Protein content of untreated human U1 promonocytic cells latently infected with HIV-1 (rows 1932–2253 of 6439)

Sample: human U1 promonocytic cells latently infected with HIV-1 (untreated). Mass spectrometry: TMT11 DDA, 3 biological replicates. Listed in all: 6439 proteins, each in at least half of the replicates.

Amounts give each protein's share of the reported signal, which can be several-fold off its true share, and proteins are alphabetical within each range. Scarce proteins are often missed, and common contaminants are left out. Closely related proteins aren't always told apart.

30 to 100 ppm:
Symbol	Protein name
AAMP	Angio-associated migratory cell protein
AARSD1	Alanyl-tRNA editing protein Aarsd1
ABCD3	ATP-binding cassette sub-family D member 3
ACOT9	Acyl-coenzyme A thioesterase 9, mitochondrial
ACSF2	Medium-chain acyl-CoA ligase ACSF2, mitochondrial
ACY1	Aminoacylase-1
ADAM10	Disintegrin and metalloproteinase domain-containing protein 10
AFG2A	ATPase family gene 2 protein homolog A
AHCTF1	Protein ELYS
AKAP8	A-kinase anchor protein 8
AKAP9	A-kinase anchor protein 9
ALYREF	THO complex subunit 4
ANKRD28	Serine/threonine-protein phosphatase 6 regulatory ankyrin repeat subunit A
APOBEC3B	DNA dC->dU-editing enzyme APOBEC-3B
APPL1	DCC-interacting protein 13-alpha
ARF4	ADP-ribosylation factor 4
ARFGAP2	ADP-ribosylation factor GTPase-activating protein 2
ARFGAP3	ADP-ribosylation factor GTPase-activating protein 3
ARHGAP15	Rho GTPase-activating protein 15
ARHGAP25	Rho GTPase-activating protein 25
ARIH1	E3 ubiquitin-protein ligase ARIH1
ARL3	ADP-ribosylation factor-like protein 3
ARPC5L	Actin-related protein 2/3 complex subunit 5-like protein
ARRB1	Beta-arrestin-1
ARRB2	Beta-arrestin-2
ATAD2	ATPase family AAA domain-containing protein 2
ATAD3A	ATPase family AAA domain-containing protein 3A
ATAD3B	ATPase family AAA domain-containing protein 3B
ATP5F1D	ATP synthase F(1) complex subunit delta, mitochondrial
ATP6V0D1	V-type proton ATPase subunit d 1
ATP6V1G1	V-type proton ATPase subunit G 1
ATRX	Transcriptional regulator ATRX
AUP1	Lipid droplet-regulating VLDL assembly factor AUP1
BAG2	BAG family molecular chaperone regulator 2
BAZ1A	Bromodomain adjacent to zinc finger domain protein 1A
BLVRB	Flavin reductase (NADPH)
BPNT1	3'(2'),5'-bisphosphate nucleotidase 1
BRAT1	Integrator complex assembly factor BRAT1
CARHSP1	Calcium-regulated heat-stable protein 1
CASP4	Caspase-4
CC2D1A	Coiled-coil and C2 domain-containing protein 1A
CCDC22	Coiled-coil domain-containing protein 22
CCNB1	G2/mitotic-specific cyclin-B1
CDC40	Pre-mRNA-processing factor 17
CDK2	Cyclin-dependent kinase 2
CDK5	Cyclin-dependent kinase 5
CDK5RAP3	CDK5 regulatory subunit-associated protein 3
CDKN2AIP	CDKN2A-interacting protein
CERT1	Ceramide transfer protein
CHAF1A	Chromatin assembly factor 1 subunit A
CIAO1	Probable cytosolic iron-sulfur protein assembly protein CIAO1
CISD2	CDGSH iron-sulfur domain-containing protein 2
CKAP2	Cytoskeleton-associated protein 2
CLEC2B	C-type lectin domain family 2 member B
CLIP1	CAP-Gly domain-containing linker protein 1
CLPP	ATP-dependent Clp protease proteolytic subunit, mitochondrial
CMSS1	Protein CMSS1
COASY	Bifunctional coenzyme A synthase
COIL	Coilin
COX7A2	Cytochrome c oxidase subunit 7A2, mitochondrial
CSTF2	Cleavage stimulation factor subunit 2
CTH	Cystathionine gamma-lyase
CTSA	Lysosomal protective protein
CTSZ	Cathepsin Z
CUL5	Cullin-5
CWC27	Spliceosome-associated protein CWC27 homolog
CWF19L1	CWF19-like protein 1
CYBA	Cytochrome b-245 light chain
CZIB	CXXC motif containing zinc binding protein
DCAF1	DDB1- and CUL4-associated factor 1
DCTPP1	dCTP pyrophosphatase 1
DCUN1D5	DCN1-like protein 5
DDT	D-dopachrome decarboxylase
DENR	Density-regulated protein
DHFR	Dihydrofolate reductase
DHX29	ATP-dependent RNA helicase DHX29
DHX38	Pre-mRNA-splicing factor ATP-dependent RNA helicase PRP16
DIAPH3	Protein diaphanous homolog 3
DIS3L2	DIS3-like exonuclease 2
DNAAF10	Dynein axonemal assembly factor 10
DNAJA3	DnaJ homolog subfamily A member 3, mitochondrial
DNTTIP2	Deoxynucleotidyltransferase terminal-interacting protein 2
DRG2	Developmentally-regulated GTP-binding protein 2
DTYMK	Thymidylate kinase
DYNLL2	Dynein light chain 2, cytoplasmic
EED	Polycomb protein EED
EEF1E1	Eukaryotic translation elongation factor 1 epsilon-1
EEFSEC	Selenocysteine-specific elongation factor
EIF2B4	Translation initiation factor eIF2B subunit delta
EIF4E	Eukaryotic translation initiation factor 4E
EIF6	Eukaryotic translation initiation factor 6
ELMO2	Engulfment and cell motility protein 2
ELP2	Elongator complex protein 2
ELP3	Elongator complex protein 3
EMC1	ER membrane protein complex subunit 1
ENOPH1	Enolase-phosphatase E1
EPB41L3	Band 4.1-like protein 3
EPS15L1	Epidermal growth factor receptor substrate 15-like 1
ERI1	3'-5' exoribonuclease 1
ETHE1	Persulfide dioxygenase ETHE1, mitochondrial
EXOC2	Exocyst complex component 2
EXOSC7	Exosome complex component RRP42
FAM162A	Protein FAM162A
FAU	Ubiquitin-like FUBI-ribosomal protein eS30 fusion protein
FIP1L1	Pre-mRNA 3'-end-processing factor FIP1
FMR1	Fragile X messenger ribonucleoprotein 1
FNTA	Protein farnesyltransferase/geranylgeranyltransferase type-1 subunit alpha
FOCAD	Focadhesin
FRYL	Protein furry homolog-like
GABPA	GA-binding protein alpha chain
GCLC	Glutamate--cysteine ligase catalytic subunit
GFUS	GDP-L-fucose synthase
GIT2	ARF GTPase-activating protein GIT2
GMFG	Glia maturation factor gamma
GNB1	Guanine nucleotide-binding protein G(I)/G(S)/G(T) subunit beta-1
GNL2	Nucleolar GTP-binding protein 2
GNPDA1	Glucosamine-6-phosphate deaminase 1
GOLGA2	Golgin subfamily A member 2
GOLGA4	Golgin subfamily A member 4
GOLGA8N	Golgin subfamily A member 8N
GOPC	Golgi-associated PDZ and coiled-coil motif-containing protein
GPNMB	Transmembrane glycoprotein NMB
GTF2E2	Transcription initiation factor IIE subunit beta
GTF3C3	General transcription factor 3C polypeptide 3
GTPBP1	GTP-binding protein 1
GYS1	Glycogen [starch] synthase, muscle
HCCS	Holocytochrome c-type synthase
HIRIP3	HIRA-interacting protein 3
HLA-A	HLA class I histocompatibility antigen, A alpha chain
HPF1	Histone PARylation factor 1
IGF2BP2	Insulin-like growth factor 2 mRNA-binding protein 2
IKZF1	DNA-binding protein Ikaros
IL16	Pro-interleukin-16
ILVBL	2-hydroxyacyl-CoA lyase 2
IMPA2	Inositol monophosphatase 2
INTS3	Integrator complex subunit 3
ISY1	Pre-mRNA-splicing factor ISY1 homolog
IWS1	Protein IWS1 homolog
JPT1	Jupiter microtubule associated homolog 1
KIAA1143	Uncharacterized protein KIAA1143
KIF22	Kinesin-like protein KIF22
KRR1	KRR1 small subunit processome component homolog
KYAT3	Kynurenine--oxoglutarate transaminase 3
LACTB	Serine beta-lactamase-like protein LACTB, mitochondrial
LNPK	Endoplasmic reticulum junction formation protein lunapark
LPCAT1	Lysophosphatidylcholine acyltransferase 1
LSG1	Large subunit GTPase 1 homolog
LSM12	Protein LSM12
LSS	Lanosterol synthase
LTV1	Protein LTV1 homolog
MACROD1	ADP-ribose glycohydrolase MACROD1
MAGT1	Dolichyl-diphosphooligosaccharide--protein glycosyltransferase subunit MAGT1
MAPRE2	Microtubule-associated protein RP/EB family member 2
MBD3	Methyl-CpG-binding domain protein 3
MCTS1	Malignant T-cell-amplified sequence 1
MECR	Enoyl-[acyl-carrier-protein] reductase, mitochondrial
MKRN2	E3 ubiquitin-protein ligase makorin-2
MLH1	DNA mismatch repair protein Mlh1
MPG	DNA-3-methyladenine glycosylase
MPHOSPH8	M-phase phosphoprotein 8
MRPL19	Large ribosomal subunit protein bL19m
MRPL37	Large ribosomal subunit protein mL37
MRPS5	Small ribosomal subunit protein uS5m
MT-ATP8	ATP synthase F(0) complex subunit 8
MT-CO2	Cytochrome c oxidase subunit 2
MTHFR	Methylenetetrahydrofolate reductase (NADPH)
MTMR6	Phosphatidylinositol-3,5-bisphosphate 3-phosphatase MTMR6
MTX2	Metaxin-2
NCAPD3	Condensin-2 complex subunit D3
NCLN	BOS complex subunit NCLN
NDRG1	Protein NDRG1
NDUFA10	NADH dehydrogenase [ubiquinone] 1 alpha subcomplex subunit 10, mitochondrial
NDUFAF7	Protein arginine methyltransferase NDUFAF7, mitochondrial
NDUFB10	NADH dehydrogenase [ubiquinone] 1 beta subcomplex subunit 10
NDUFS6	NADH dehydrogenase [ubiquinone] iron-sulfur protein 6, mitochondrial
NECAP2	Adaptin ear-binding coat-associated protein 2
NELFA	Negative elongation factor A
NELFCD	Negative elongation factor C/D
NEMF	Ribosome quality control complex subunit NEMF
NHLRC2	NHL repeat-containing protein 2
NKTR	NK-tumor recognition protein
NOL10	Nucleolar protein 10
NOP14	Nucleolar protein 14
NPLOC4	Nuclear protein localization protein 4 homolog
NSDHL	Sterol-4-alpha-carboxylate 3-dehydrogenase, decarboxylating
NUDT4	Diphosphoinositol polyphosphate phosphohydrolase 2
NUP37	Nucleoporin Nup37
NUP54	Nucleoporin p54
OAS3	2'-5'-oligoadenylate synthase 3
OGFR	Opioid growth factor receptor
ORC2	Origin recognition complex subunit 2
OTUD6B	Deubiquitinase OTUD6B
PAFAH1B2	Platelet-activating factor acetylhydrolase IB subunit alpha2
PAIP2	Polyadenylate-binding protein-interacting protein 2
PCYT1A	Choline-phosphate cytidylyltransferase A
PCYT2	Ethanolamine-phosphate cytidylyltransferase
PDIA5	Protein disulfide-isomerase A5
PEA15	Astrocytic phosphoprotein PEA-15
PELO	Protein pelota homolog
PELP1	Proline-, glutamic acid- and leucine-rich protein 1
PGRMC2	Membrane-associated progesterone receptor component 2
PIN4	Peptidyl-prolyl cis-trans isomerase NIMA-interacting 4
PITPNA	Phosphatidylinositol transfer protein alpha isoform
PLBD2	Putative phospholipase B-like 2
PLCB3	1-phosphatidylinositol 4,5-bisphosphate phosphodiesterase beta-3
PLIN2	Perilipin-2
PNO1	RNA-binding protein PNO1
POFUT1	GDP-fucose protein O-fucosyltransferase 1
POLE3	DNA polymerase epsilon subunit 3
POLR2H	DNA-directed RNA polymerases I, II, and III subunit RPABC3
POLRMT	DNA-directed RNA polymerase, mitochondrial
PPP1R14B	Protein phosphatase 1 regulatory subunit 14B
PPP2CA	Serine/threonine-protein phosphatase 2A catalytic subunit alpha isoform
PPP4R2	Serine/threonine-protein phosphatase 4 regulatory subunit 2
PRCP	Lysosomal Pro-X carboxypeptidase
PRDX4	Peroxiredoxin-4
PRKRA	Interferon-inducible double-stranded RNA-dependent protein kinase activator A
PSME4	Proteasome activator complex subunit 4
PTCD3	Small ribosomal subunit protein mS39
PTPN1	Tyrosine-protein phosphatase non-receptor type 1
PTPN12	Tyrosine-protein phosphatase non-receptor type 12
PTPN2	Tyrosine-protein phosphatase non-receptor type 2
PTRH2	Peptidyl-tRNA hydrolase 2, mitochondrial
PUM1	Pumilio homolog 1
PURB	Transcriptional regulator protein Pur-beta
PWP1	Periodic tryptophan protein 1 homolog
PYM1	Partner of Y14 and mago
QKI	KH domain-containing RNA-binding protein QKI
QRICH1	Transcriptional regulator QRICH1
RALBP1	RalA-binding protein 1
RASSF2	Ras association domain-containing protein 2
RBM27	RNA-binding protein 27
RBM6	RNA-binding protein 6
RBM8A	RNA-binding protein 8A
RBPJ	Recombining binding protein suppressor of hairless
RCN1	Reticulocalbin-1
REEP5	Receptor expression-enhancing protein 5
RELA	Transcription factor p65
REPS1	RalBP1-associated Eps domain-containing protein 1
REXO4	RNA exonuclease 4
RFTN1	Raftlin
RPF2	Ribosome production factor 2 homolog
RSF1	Remodeling and spacing factor 1
RTCA	RNA 3'-terminal phosphate cyclase
RTF2	Replication termination factor 2
SAR1A	Small COPII coat GTPase SAR1A
SCAMP1	Secretory carrier-associated membrane protein 1
SCAMP3	Secretory carrier-associated membrane protein 3
SCPEP1	Retinoid-inducible serine carboxypeptidase
SDF4	45 kDa calcium-binding protein
SEC14L3	SEC14-like protein 3
SELENOF	Selenoprotein F
SEPHS1	Selenide, water dikinase 1
SETD3	Actin-histidine N-methyltransferase
SHOC2	Leucine-rich repeat protein SHOC-2
SLC16A1	Monocarboxylate transporter 1
SLC4A1AP	Kanadaptin
SLU7	Pre-mRNA-splicing factor SLU7
SMARCA2	SWI/SNF-related matrix-associated actin-dependent regulator of chromatin subfamily A member 2
SMARCAD1	SWI/SNF-related matrix-associated actin-dependent regulator of chromatin subfamily A containing DEAD/H box 1
SMNDC1	Survival of motor neuron-related-splicing factor 30
SNAP23	Synaptosomal-associated protein 23
SNRPB2	U2 small nuclear ribonucleoprotein B''
SNX12	Sorting nexin-12
SNX3	Sorting nexin-3
SP100	Nuclear autoantigen Sp-100
SPTLC1	Serine palmitoyltransferase 1
SRGAP2	SLIT-ROBO Rho GTPase-activating protein 2
SRP19	Signal recognition particle 19 kDa protein
SSBP1	Single-stranded DNA-binding protein, mitochondrial
SSR1	Translocon-associated protein subunit alpha
SSU72	RNA polymerase II subunit A C-terminal domain phosphatase SSU72
SULT1A1	Sulfotransferase 1A1
SUN2	SUN domain-containing protein 2
SYNE3	Nesprin-3
TAOK3	Serine/threonine-protein kinase TAO3
TBC1D4	TBC1 domain family member 4
TBCE	Tubulin-specific chaperone E
TFG	Protein TFG
TMEM109	Voltage-gated monoatomic cation channel TMEM109
TNFAIP8	Tumor necrosis factor alpha-induced protein 8
TP53BP1	TP53-binding protein 1
TPD52	Tumor protein D52
TRIM33	E3 ubiquitin-protein ligase TRIM33
TRIP11	Thyroid receptor-interacting protein 11
TST	Thiosulfate sulfurtransferase
TUBG1	Tubulin gamma-1 chain
UAP1	UDP-N-acetylhexosamine pyrophosphorylase
UBA5	Ubiquitin-like modifier-activating enzyme 5
UBAP2	Ubiquitin-associated protein 2
UBE2L3	Ubiquitin-conjugating enzyme E2 L3
UBE2Q1	Ubiquitin-conjugating enzyme E2 Q1
UBE2V2	Ubiquitin-conjugating enzyme E2 variant 2
UBL4A	Ubiquitin-like protein 4A
UBR7	Putative E3 ubiquitin-protein ligase UBR7
UCK2	Uridine-cytidine kinase 2
UFC1	Ubiquitin-fold modifier-conjugating enzyme 1
UNC13D	Protein unc-13 homolog D
USP15	Ubiquitin carboxyl-terminal hydrolase 15
USP24	Ubiquitin carboxyl-terminal hydrolase 24
USP48	Ubiquitin carboxyl-terminal hydrolase 48
UTP18	U3 small nucleolar RNA-associated protein 18 homolog
VAC14	Protein VAC14 homolog
VAMP7	Vesicle-associated membrane protein 7
VCPIP1	Deubiquitinating protein VCPIP1
VPS16	Vacuolar protein sorting-associated protein 16 homolog
VPS25	Vacuolar protein-sorting-associated protein 25
VPS26A	Vacuolar protein sorting-associated protein 26A
VPS33A	Vacuolar protein sorting-associated protein 33A
VPS53	Vacuolar protein sorting-associated protein 53 homolog
WASF2	Actin-binding protein WASF2
WASHC5	WASH complex subunit 5
WDFY4	WD repeat- and FYVE domain-containing protein 4
WDR46	WD repeat-containing protein 46
WNK1	Serine/threonine-protein kinase WNK1
WTAP	Pre-mRNA-splicing regulator WTAP
XPO4	Exportin-4
YARS2	Tyrosine--tRNA ligase, mitochondrial
YY1	Transcriptional repressor protein YY1
ZC3H11A	Zinc finger CCCH domain-containing protein 11A
ZCCHC3	Zinc finger CCHC domain-containing protein 3
ZMYM3	Zinc finger MYM-type protein 3